**Caenorhabditis elegans Solute carrier organic anion transporter family member (CELE_Y32F6B.1)**

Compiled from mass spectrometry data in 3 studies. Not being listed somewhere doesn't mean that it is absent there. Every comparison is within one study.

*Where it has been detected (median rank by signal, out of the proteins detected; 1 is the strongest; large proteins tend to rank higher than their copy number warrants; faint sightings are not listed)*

* whole animal	rank 2000 of 6000 (1 study)
* young adult	rank 3000 of 5400 (1 study)

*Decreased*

* whole day 5 adult Caenorhabditis elegans worms | rpn-6 RNAi vs empty vector RNAi | quantified only in Vector RNAi (n=3)
* 1-day-old adult Caenorhabditis elegans wild-type worms | cisplatin (300 ug/ml, 6 h) vs untreated | 1.4-fold (n=4)